**Deacetylase sirtuin-type domain-containing protein (SIRT2), Gallus gallus**

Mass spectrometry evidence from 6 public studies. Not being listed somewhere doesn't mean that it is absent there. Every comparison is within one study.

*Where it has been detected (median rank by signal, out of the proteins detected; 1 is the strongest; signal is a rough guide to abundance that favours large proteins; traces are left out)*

* brain | no. 1400 of 6300 (1 study)
* DT40 cells | no. 1800 of 5100 (2 studies, 1600 to 1900)
* liver | no. 2400 of 5300 (1 study)
* midbrain | no. 2500 of 5800 (1 study)
* bursa of Fabricius (Gallus gallus with Reticuloendotheliosis virus) | no. 2800 of 5600 (1 study)